## Proline betaine

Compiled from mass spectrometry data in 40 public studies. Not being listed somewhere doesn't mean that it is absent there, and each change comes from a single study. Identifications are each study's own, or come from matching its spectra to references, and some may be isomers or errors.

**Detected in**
feces (Homo sapiens) | 3 studies
blood plasma (Mus musculus) | 3 studies
feces (Mus musculus) | 3 studies
feces (microbial community with Homo sapiens) | 3 studies
blood plasma (Homo sapiens) | 2 studies
blood serum (Homo sapiens) | 2 studies
liver (Mus musculus) | 2 studies
cecal contents (Mus musculus) | 2 studies
liver (Rattus norvegicus) | 2 studies
mother bulb (Corydalis yanhusuo) | 1 study
son bulb (Corydalis yanhusuo) | 1 study
head (Drosophila melanogaster) | 1 study
cultured cells (Eggerthella lenta) | 1 study
cultured cells (Fusobacterium nucleatum) | 1 study
melanoma xenograft tumor (Homo sapiens with Mus musculus) | 1 study
saliva (Homo sapiens) | 1 study
thyroid (Homo sapiens) | 1 study
amniotic fluid (Homo sapiens) | 1 study
vitreous humor (Homo sapiens) | 1 study
red blood cells (Homo sapiens) | 1 study
red blood cells (Homo sapiens with Babesia divergens) | 1 study
urine (Homo sapiens) | 1 study
clear cell renal cell carcinoma (Homo sapiens) | 1 study
kidney (Homo sapiens) | 1 study
cecal contents (Mesocricetus auratus) | 1 study
bone marrow (Mus musculus) | 1 study
feces (Mus musculus with Bacteroides acidifaciens) | 1 study
feces (Mus musculus with Clostridia) | 1 study
feces (Mus musculus with Escherichia coli) | 1 study
cecum (Mus musculus) | 1 study
blood serum (Mus musculus) | 1 study
cerebral cortex (Mus musculus) | 1 study
CD4+ T cells (Mus musculus) | 1 study
portal vein plasma (Mus musculus) | 1 study
CD8+ T cells (Mus musculus) | 1 study
cultured cells (Prochlorococcus marinus) | 1 study
cultured cells (Prochlorococcus marinus with Prochlorococcus phage P-SSP7) | 1 study
blood plasma (Rattus norvegicus) | 1 study
hippocampus (Rattus norvegicus) | 1 study
cortex (Rattus norvegicus) | 1 study
hypothalamus (Rattus norvegicus) | 1 study
gastrocnemius muscle (Rattus norvegicus) | 1 study
skeletal muscle (vastus lateralis) (Rattus norvegicus) | 1 study
heart (Rattus norvegicus) | 1 study
kidney (Rattus norvegicus) | 1 study
adrenal gland (Rattus norvegicus) | 1 study
colon (Rattus norvegicus) | 1 study
spleen (Rattus norvegicus) | 1 study
ovary (Rattus norvegicus) | 1 study
lung (Rattus norvegicus) | 1 study
small intestine (Rattus norvegicus) | 1 study
brown adipose tissue (Rattus norvegicus) | 1 study
white adipose tissue (Rattus norvegicus) | 1 study
vena cava (Rattus norvegicus) | 1 study
cultured cells (Veillonella parvula) | 1 study
small intestine contents (microbial community with Mus musculus) | 1 study
cecal contents (microbial community with Mus musculus) | 1 study
feces (microbial community with Mus musculus) | 1 study
surface seawater (microbial community) | 1 study
deep chlorophyll maximum (microbial community) | 1 study
seawater (microbial community) | 1 study

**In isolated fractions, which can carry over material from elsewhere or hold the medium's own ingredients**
erythrocyte culture medium, culture medium (Homo sapiens) | 1 study
erythrocyte culture medium, culture medium (Homo sapiens with Babesia divergens) | 1 study
cultured cells, culture medium (Veillonella parvula) | 1 study

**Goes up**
blood plasma of women with breast cancer vs blood plasma of women | stage 3 breast cancer vs healthy controls | 2.1× (n=47)
plasma of mice bearing A375 human melanoma xenografts | long-chain triglyceride ketogenic diet vs control diet | 1.5× (n=11)
plasma of mice bearing A375 human melanoma xenografts | LCT-MCT ketogenic diet vs control diet | 1.8× (n=10)
plasma of mice bearing WM3000 human melanoma xenografts | LCT-MCT ketogenic diet vs control diet | 2.3× (n=12)
cecal contents of adult C57BL/6 mice | streptomycin treatment vs untreated | 5.4× (n=4)
cecal contents of male 129S1 mice fed a high-fat diet vs cecal contents of male C57BL/6J mice fed a high-fat diet | 129S1 vs C57BL/6J | 9.5× (n=6)
cecal contents of male 129S6 mice fed a high-fat diet vs cecal contents of male C57BL/6J mice fed a high-fat diet | 129S6 vs C57BL/6J | 6.7× (n=6)
non-axenic Prochlorococcus MED4 cultures with associated heterotrophic bacteria | high-dose P-SSP7 infection vs no virus, 48 h | 1.9× (n=3)
feces of infants and young children | age 24 months vs birth | 3.9× (n=40)
feces of female C57BL/6J mice bearing subcutaneous tumors | high-cellulose purified diet vs low-fiber purified diet, both with anti-PD-1 | 2.9× (n=6)

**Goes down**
blood plasma of C57BL/6 mice | high-fat diet vs normal diet | quantified only in normal diet (n=5)
serum of female C57BL/6J mice bearing subcutaneous tumors | low-fiber purified diet vs chow, both with anti-PD-1 | 100× (n=8)
feces of germ-free C57BL/6 mice | Clostridia consortium colonization vs germ-free | 2.5× (n=4)
feces of germ-free C57BL/6 mice | Escherichia coli colonization vs germ-free | 7.2× (n=3)
feces of infants and young children | age 2 months vs birth | 6.1× (n=40)
feces of infants and young children | age 6 months vs birth | 3.2× (n=40)
human A+ erythrocyte cultures (pellets) | Babesia divergens infection vs uninfected | 1.6× (n=5)
suspended particulate matter from the North Pacific Subtropical Gyre collected on 0.2 um filters | anticyclonic vs cyclonic eddy center, 20 m above deep chlorophyll maximum | 2.4× (n=3)

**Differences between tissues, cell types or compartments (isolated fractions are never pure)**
brain regions of 92-week-old wild-type C57BL/6N mice | olfactory bulb vs cerebral cortex | 1.7× higher (n=15)
suspended particulate matter from the North Pacific Subtropical Gyre collected on 0.2 um filters | 175 m vs deep chlorophyll maximum | 2.6× lower (n=33)